Glycine max LOC100795779 (Lipase_3 domain-containing protein) [C6TNI2]

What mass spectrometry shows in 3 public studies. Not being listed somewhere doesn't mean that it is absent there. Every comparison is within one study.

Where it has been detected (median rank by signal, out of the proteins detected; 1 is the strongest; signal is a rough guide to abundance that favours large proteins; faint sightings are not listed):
- leaf | #1600 of 4500 (2 studies, 1100 to 2000)
- root | #2300 of 5500 (1 study)

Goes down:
- flooding (2 days) vs non-flooded, in wild type, in roots including hypocotyl of 4-day-old soybean seedlings, cultivar Enrei: 2.1-fold (n=3)